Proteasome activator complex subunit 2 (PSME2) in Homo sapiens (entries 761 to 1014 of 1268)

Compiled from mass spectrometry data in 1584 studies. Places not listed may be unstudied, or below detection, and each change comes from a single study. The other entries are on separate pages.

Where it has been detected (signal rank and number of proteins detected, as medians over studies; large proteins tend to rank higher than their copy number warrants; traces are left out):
cortical neurons	#940 of 2200 (1 study)
infected red blood cells (Plasmodium falciparum with Homo sapiens)	#890 of 1900 (1 study)
brainstem organoids	#1100 of 3000 (1 study)
cytotrophoblast progenitor cells	#1100 of 2900 (1 study)
2102Ep cells	#1200 of 3200 (1 study)
NBL-S cells	#1300 of 3900 (1 study)
AC16 cells (Homo sapiens with Severe acute respiratory syndrome coronavirus 2)	#1400 of 4400 (1 study)
entorhinal cortex	#1400 of 4800 (1 study)
choroid plexus organoids	#1600 of 6300 (1 study)
Huh7 cells (Homo sapiens with Poliovirus)	#880 of 1800 (1 study)
SK-N-BE(2)-C cells	#1400 of 4700 (1 study)
femoral artery	#1300 of 3600 (1 study)
urothelial cells (Homo sapiens with BK polyomavirus)	#1800 of 7500 (1 study)
Patu-T cells	#1100 of 2800 (1 study)
HEK293 Flp-In cells	#1900 of 8400 (1 study)
perirhinal cortex	#1500 of 4900 (1 study)
heart left ventricle	#1200 of 3100 (5 studies, 720 to 1500)
stem cell-derived cerebral organoids	#1600 of 5600 (1 study)
mammary xenograft tumor (Homo sapiens with Mus musculus)	#1900 of 8100 (1 study)
HCA2 fibroblasts	#960 of 2000 (1 study)
frontal cortex	#1400 of 4100 (3 studies, 1300 to 1700)
92-1 cells	#1200 of 2900 (1 study)
breast	#1100 of 2600 (5 studies, 470 to 1600)
lung airway cells	#850 of 1500 (1 study)
epithelium overlying fibroblastic foci	#1100 of 2500 (1 study)
brainstem	#1400 of 4000 (1 study)
NCH82 cells	#1100 of 2600 (1 study)
CuFi-5 cells	#1400 of 3700 (1 study)
SiHa cells	#850 of 1400 (1 study)
induced neurons	#1900 of 7000 (4 studies, 1600 to 2400)
temporal artery	#1500 of 4200 (1 study)
brain organoids (Homo sapiens with Oropouche virus)	#1700 of 5200 (1 study)
Huh7 cells (Homo sapiens with Zika virus)	#980 of 1800 (1 study)
kidney tubules	#1600 of 5000 (1 study)
HD-MB03 cells	#1500 of 4300 (2 studies, 910 to 2100)
bone marrow stromal cells	#1200 of 2800 (2 studies, 550 to 1900)
iPSC-derived endothelial cells	#1900 of 6700 (1 study)
right atrial appendage	#1500 of 3900 (1 study)
middle temporal gyrus	#1300 of 3200 (1 study)
skeletal muscle	#1100 of 2300 (14 studies, middle half 810 to 1400)
craniopharyngioma	#1400 of 3600 (1 study)
NCM460 cells	#880 of 1300 (1 study)
pluripotent stem cell-derived neurons	#1500 of 4100 (1 study)
gastric tumor stroma	#950 of 1500 (1 study)
SW480 and SW620 cells	#1500 of 3700 (1 study)
medulloblastoma tumor	#2200 of 8300 (1 study)
LNCaP-abl cells	#1100 of 1900 (1 study)
iPSC-derived neural cells	#2200 of 8300 (1 study)
prefrontal cortex	#990 of 1600 (3 studies, 980 to 4600)
ES-2 cells	#1700 of 4800 (1 study)
RERF-LC-KJ cells	#1400 of 3300 (1 study)
skeletal muscle fibers	#1200 of 2400 (5 studies, 590 to 1600)
left atrial appendage	#1200 of 2200 (1 study)
RMG-1 cells	#1200 of 2500 (1 study)
Huh7 cells (Homo sapiens with Severe acute respiratory syndrome coronavirus 2)	#1900 of 5900 (2 studies, 1400 to 2400)
H1688 cells	#1200 of 2200 (1 study)
sensorimotor cortex	#1400 of 3200 (1 study)
PC-3 and PC-3M cells	#1300 of 2600 (1 study)
Huh7 cells (Homo sapiens with Dengue virus)	#1100 of 1800 (1 study)
seminal vesicle	#1100 of 1800 (1 study)
medulla oblongata	#1400 of 2900 (1 study)
adipocytes	#1600 of 3700 (2 studies, 1200 to 1900)
T-REx-293 cells	#2100 of 7100 (2 studies, 1300 to 3000)
anus	#1300 of 2600 (1 study)
BPH1 cells	#1000 of 1600 (1 study)
stem cell-derived islets	#1800 of 4700 (1 study)
small airway	#1300 of 2600 (1 study)
LUHMES cells	#1800 of 4700 (2 studies, 1300 to 2300)
cerebral cortex	#2000 of 5500 (2 studies, 1700 to 2300)
OMM2.3 cells	#1500 of 3300 (1 study)
CA1 region of hippocampus	#1900 of 5300 (1 study)
fibroblasts (Homo sapiens with Human betaherpesvirus 5)	#2200 of 6900 (1 study)
type 2 skeletal muscle fibers	#1200 of 1900 (1 study)
HSC-6 cells	#1500 of 3200 (1 study)
occipital artery	#1800 of 4200 (1 study)
amygdala	#1100 of 1700 (1 study)
NCI-H838 cells	#1500 of 3100 (1 study)
iPSC-derived cortical neurons	#2100 of 5500 (2 studies, 1800 to 2400)
iPSC-derived neurons	#2400 of 6800 (6 studies, 960 to 3200)
dental plaque (microbial community with Homo sapiens)	#1400 of 2500 (1 study)
SK-N-BE(2) cells (Homo sapiens with Human alphaherpesvirus 3)	#2200 of 5600 (1 study)
breast cell lines	#1400 of 2300 (1 study)
amniotic fluid cells	#1400 of 2200 (2 studies, 1100 to 1600)
3D bone model	#1700 of 3300 (1 study)
HEK293T cells (Homo sapiens with Severe acute respiratory syndrome coronavirus 2)	#2200 of 5200 (1 study)
type 1 skeletal muscle fibers	#1300 of 1900 (1 study)
UMRC-2 cells	#1500 of 2400 (1 study)
K029A cells	#2400 of 6600 (1 study)
ReN-derived astrocytes	#1500 of 2300 (1 study)
Purkinje cells	#1800 of 3400 (1 study)
white matter	#1900 of 3600 (3 studies, 1600 to 3200)
NT2-D1 cells	#2200 of 4800 (1 study)
ventricular zone	#1600 of 2600 (1 study)
cardiac microtissue	#1800 of 3300 (1 study)
proximal tubular epithelial cells	#2500 of 6400 (1 study)
testis	#2500 of 5700 (1 study)
cerebellum	#1900 of 3500 (4 studies, 1400 to 2300)
naive pluripotent stem cells	#2100 of 4300 (1 study)
ECRF24 cells	#1900 of 3300 (1 study)
N/TERT-1 keratinocytes	#2700 of 6900 (1 study)
IMR-32 cells	#1900 of 3200 (1 study)
premotor cortex	#2000 of 3700 (1 study)
dorsolateral prefrontal cortex	#1800 of 2800 (1 study)
Mast97 cells	#3200 of 8700 (1 study)
TIG-3 cells	#2800 of 6700 (1 study)
Expi293F cells	#2000 of 3400 (1 study)
embryonic stem cells	#3000 of 7100 (6 studies, 1300 to 3200)
Flp-In T-REx 293 cells	#3300 of 8300 (1 study)
neural stem cell spheroids	#1800 of 2600 (1 study)
low-grade serous ovarian cancer cells	#2100 of 3400 (1 study)
KCNR cells	#3400 of 8700 (1 study)
hippocampal graft (Homo sapiens with Mus musculus)	#3300 of 7600 (1 study)
temporal cortex	#2600 of 4800 (2 studies, 2500 to 2700)
MAST109 cells	#3600 of 8700 (1 study)
hippocampus	#2600 of 4200 (3 studies, 1800 to 2700)
dentate gyrus	#2900 of 4900 (1 study)
substantia nigra	#3100 of 5000 (2 studies, 2800 to 3300)
cultured adipocytes	#3600 of 6000 (1 study)
D283 Med cells	#6000 of 9600 (1 study)

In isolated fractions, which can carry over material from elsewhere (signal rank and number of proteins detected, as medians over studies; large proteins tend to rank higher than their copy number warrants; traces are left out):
BxPC-3 cells, extracellular vesicles (Homo sapiens with Rattus norvegicus)	#36 of 960 (1 study)
lung, soluble fraction	#58 of 2300 (1 study)
P493-6 cells, membranes	#110 of 2700 (1 study)
BEAS-2B cells, cytoplasm	#140 of 3800 (1 study)
red blood cells, membranes	#67 of 770 (2 studies, 66 to 68)
16HBE14o- cells, extracellular vesicles	#110 of 1200 (1 study)
THP-1 cells, culture medium	#140 of 2000 (1 study)
SiHa cells, cytoplasm	#150 of 2200 (1 study)
THP-1 macrophages, lipid droplets	#140 of 1600 (1 study)
HepG2 cells, culture medium	#120 of 1100 (1 study)
SUM159PT cells, lipid droplets	#92 of 620 (1 study)
ASC52telo cells, extracellular vesicles	#230 of 3700 (1 study)
apoptotic bodies, extracellular vesicles	#180 of 2200 (1 study)
HUVEC, extracellular matrix deposit	#160 of 1700 (1 study)
AGS cells, extracellular vesicles (Homo sapiens with Helicobacter pylori)	#170 of 1600 (1 study)
red blood cells, membrane vesicles	#85 of 410 (1 study)
liver, S9 fraction	#120 of 850 (1 study)
3D bone model, culture medium	#210 of 2300 (1 study)
WI-26 fibroblasts, culture medium	#200 of 2000 (1 study)
NCI-H358 cells in decellularized lung scaffold, extracellular matrix extract (Homo sapiens with Rattus norvegicus)	#250 of 3000 (1 study)
MDA-MB-231 cells, cytosol	#310 of 4200 (1 study)
primary hepatocytes, culture medium	#150 of 870 (1 study)
monocyte-derived macrophages, culture medium	#150 of 930 (1 study)
Capan-2 cells, culture medium	#120 of 560 (1 study)
IMR-90 cells, soluble fraction	#450 of 7100 (1 study)
pancreatic ductal adenocarcinoma cells, secretome	#320 of 3100 (1 study)
activated naive B cells, cytoplasm	#140 of 560 (1 study)
LN-308 cells, culture medium	#200 of 1100 (1 study)
iPSC-derived astrocytes, culture medium	#350 of 3100 (1 study)
AGS cells, extracellular vesicles	#240 of 1400 (1 study)
HT-29 cells, culture medium	#300 of 2200 (1 study)
seminal plasma, extracellular vesicles	#300 of 2200 (1 study)
pancreatic cancer cell lines, nucleus	#340 of 2800 (1 study)
DiFi cells, supermeres	#210 of 1100 (2 studies, 190 to 240)
neutrophils, cytosol	#250 of 1500 (1 study)
engineered vascular tissue, soluble extract	#590 of 8100 (1 study)
MEG-01 cells, secretome	#320 of 2300 (1 study)
BLaER1 cells, chromatin	#460 of 4800 (1 study)
Caco-2 cells, culture medium	#300 of 2100 (2 studies, 160 to 440)
COLO 205 cells, culture medium	#320 of 2200 (1 study)
LoVo cells, culture medium	#310 of 2100 (1 study)
brain microvascular endothelial cells, culture medium	#280 of 1700 (1 study)
blood, depleted of abundant proteins	#190 of 710 (1 study)
C91/PL cells, virions (Homo sapiens with Human T-lymphotropic virus 1)	#320 of 2100 (1 study)
U937 cells, culture medium	#330 of 2100 (1 study)
breast cancer cell lines, culture medium	#280 of 1500 (1 study)
CD4+ T cells, extracellular vesicles	#230 of 1000 (1 study)
fibroblasts, cytosol	#570 of 6100 (1 study)
MDA-MB-231 cells, sheddome supernatant	#340 of 2100 (1 study)
bronchial epithelial cells, mucus	#480 of 4000 (1 study)
glioblastoma cells, culture medium	#370 of 2300 (2 studies, 340 to 410)
dental pulp stem cells, culture medium	#380 of 2300 (1 study)
H1703 cells, culture medium	#260 of 1100 (1 study)
MHCCLM3 cells, extracellular vesicles	#300 of 1500 (1 study)
regulatory T cells, extracellular vesicles	#230 of 840 (1 study)
fibroblasts, cytosol (Homo sapiens with Murine respirovirus)	#620 of 5900 (1 study)
myotubes, culture medium	#400 of 2500 (1 study)
HT-29 cells, extracellular vesicles	#390 of 2300 (1 study)
THP-1 macrophages, culture medium	#270 of 1100 (2 studies, 200 to 340)
RL95-2 cells, extracellular vesicles	#310 of 1400 (1 study)
vascular smooth muscle cells, extracellular vesicles	#530 of 3900 (1 study)
nasal epithelial cells, mucus	#550 of 4000 (1 study)
H1975 cells, culture medium	#300 of 1200 (1 study)
PANC-1 cells, culture medium	#460 of 2800 (1 study)
Jurkat cells, extracellular vesicles	#600 of 4600 (1 study)
MIA PaCa-2 cells, soluble fraction	#400 of 2000 (1 study)
KG-1a cells, SMA-resistant membranes	#460 of 2700 (1 study)
pancreatic cancer cell lines, cell surface	#540 of 3600 (1 study)
HCT116 cells, extracellular vesicles	#390 of 1800 (1 study)
pancreatic cancer cell lines, culture medium	#510 of 2900 (2 studies, 260 to 760)
HCT116 cells, culture medium	#460 of 2400 (2 studies, 360 to 550)
plasma cells, cell surface	#560 of 3500 (1 study)
pancreatic cancer cells, culture medium	#340 of 1300 (1 study)
HNSCC cell lines, culture medium	#520 of 3000 (1 study)
lung cancer cell lines, culture medium	#610 of 4100 (1 study)
stem cells from human exfoliated deciduous teeth, culture medium	#440 of 2100 (1 study)
SUIT-2 cells, culture medium	#420 of 1900 (1 study)
liver, microsomes	#600 of 3800 (1 study)
circulating angiogenic cells, culture medium	#330 of 1100 (1 study)
brain microvascular endothelial cells, extracellular vesicles	#530 of 2900 (1 study)
MDA-MB-231 cells, culture medium	#520 of 2700 (3 studies, 260 to 720)
HS-5 cells, culture medium	#440 of 1900 (1 study)
16HBE14o- cells, microvesicles	#620 of 3800 (1 study)
HCT116 cells, cytoplasm	#560 of 3000 (2 studies, 540 to 580)
adipocytes, culture medium	#410 of 1600 (1 study)
foreskin fibroblasts, cytoplasm	#790 of 5900 (1 study)
BxPC-3 cells, extracellular vesicles	#630 of 3600 (2 studies, 2 to 1300)
HBEC34-KT cells, culture medium	#390 of 1400 (1 study)
MIA PaCa-2 cells, culture medium	#540 of 2600 (2 studies, 480 to 600)
bronchoalveolar lavage fluid, depleted of abundant proteins	#440 of 1700 (1 study)
HCT116 cells, membranes	#660 of 3800 (1 study)
RKO cells, culture medium	#510 of 2200 (1 study)
HCC4018 cells, culture medium	#410 of 1500 (1 study)
SU-DHL-5 cells, chromatin	#630 of 3400 (1 study)
iPSC-derived astrocytes, extracellular vesicles	#660 of 3600 (1 study)
HEK293F cells, cytoplasm	#840 of 5700 (1 study)
16HBE14o- cells, microvesicles (Homo sapiens with Mycobacteroides abscessus)	#750 of 4500 (1 study)
Huh7 cells, cytoplasm	#840 of 5700 (1 study)
urine, extracellular vesicles	#460 of 1700 (1 study)
MDA-MB-468 cells, culture medium	#550 of 2400 (1 study)
MDA-MB-231 cells, extracellular vesicles	#520 of 2000 (1 study)
iPSC-derived astrocytes, extracellular vesicles (Homo sapiens with JC polyomavirus)	#690 of 3600 (1 study)
umbilical vein endothelial cells, mitochondria	#620 of 2900 (1 study)
retina, RIPA buffer extract	#780 of 4600 (1 study)
iPSC-derived cardiomyocytes, culture medium	#460 of 1500 (1 study)
BxPC-3 cells, culture medium	#590 of 2600 (1 study)
MDA-MB-231 cells, nucleus	#800 of 4600 (1 study)
HUVEC, culture medium	#660 of 3100 (1 study)
ascites, extracellular vesicles	#640 of 2900 (1 study)
U2OS cells, mitochondria-enriched membranes	#740 of 3900 (1 study)
SW480 cells, extracellular vesicles	#530 of 2000 (1 study)
JEG-3 cells, extracellular vesicles (Homo sapiens with Zika virus)	#480 of 1600 (1 study)
appendix, lysosome-enriched fraction	#550 of 2100 (1 study)
LS1034 cells, culture medium	#900 of 5700 (1 study)
stomach, ultrafiltrate below 10 kDa	#500 of 1700 (1 study)
SW480 cells, culture medium	#740 of 3700 (2 studies, 520 to 950)
MCF-7 cells, extracellular vesicles	#570 of 2100 (3 studies, 540 to 570)
liver, RIPA-soluble fraction	#590 of 2200 (1 study)
HPDE cells, culture medium	#560 of 2000 (1 study)
BEAS-2B cells, nucleus	#760 of 3600 (1 study)
HL-60 cells, nucleus	#550 of 1900 (1 study)
colorectal cancer cell lines, culture medium	#820 of 4100 (1 study)
A549 cells, late endosomes (Homo sapiens with Influenza A virus)	#1100 of 7200 (1 study)
HCT116 cells, nucleus	#780 of 3500 (3 studies, 490 to 870)
LoVo cells, extracellular vesicles	#580 of 2000 (1 study)
liver, low-speed pellet	#790 of 3600 (1 study)
KM12L4a cells, culture medium	#700 of 2700 (1 study)
NBL-S cells, plasma membrane	#960 of 4800 (1 study)
virions (Human betaherpesvirus 5 with Homo sapiens)	#730 of 2800 (1 study)
colorectal cancer organoids, culture medium	#860 of 3700 (1 study)
A549 cells, early endosomes (Homo sapiens with Influenza A virus)	#1200 of 7400 (1 study)
HEK293 cells, cytosol	#850 of 3500 (1 study)
MM.1S cells, cell surface	#790 of 2900 (1 study)
umbilical vein endothelial cells, mitochondria (Homo sapiens with Acinetobacter baumannii)	#740 of 2600 (1 study)
cancer-associated fibroblasts, culture medium	#960 of 4100 (1 study)